== Rhodotorula toruloides ABC-2 type transporter, pleiotropic drug resistance (RHTO_07037) ==

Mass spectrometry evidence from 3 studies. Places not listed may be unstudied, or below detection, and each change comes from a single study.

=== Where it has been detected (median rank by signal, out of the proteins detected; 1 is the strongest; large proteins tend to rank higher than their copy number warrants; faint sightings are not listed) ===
• cultured cells | #1500 of 2800 (3 studies, 1100 to 1900)

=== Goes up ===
• Rhodotorula toruloides cells grown on xylose in batch bioreactors; 120 h stationary phase vs 48 h exponential phase: 2.2× (n=3)
• Rhodotorula toruloides cells grown on xylose in batch bioreactors; 168 h late stationary phase vs 48 h exponential phase: 2.2× (n=3)

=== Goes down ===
• Rhodotorula toruloides CBS 14 cells grown in batch bioreactor cultures under nitrogen limitation; xylose vs glucose as sole carbon source: 2× (n=3)